**Roseburia intestinalis ROSINTL182_06169 – RNA pseudouridine synthase**

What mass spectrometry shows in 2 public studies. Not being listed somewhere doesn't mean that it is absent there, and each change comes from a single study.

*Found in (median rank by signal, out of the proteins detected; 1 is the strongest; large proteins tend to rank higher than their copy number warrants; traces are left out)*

* cultured cells	rank 740 of 1400 (1 study)

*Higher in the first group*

* Roseburia intestinalis cultures grown anaerobically in mGAM medium | duloxetine vs DMSO control | 1.4x (n=3)
* Roseburia intestinalis cultures grown anaerobically in mGAM medium | duloxetine plus isosteviol vs DMSO control | 1.6x (n=3)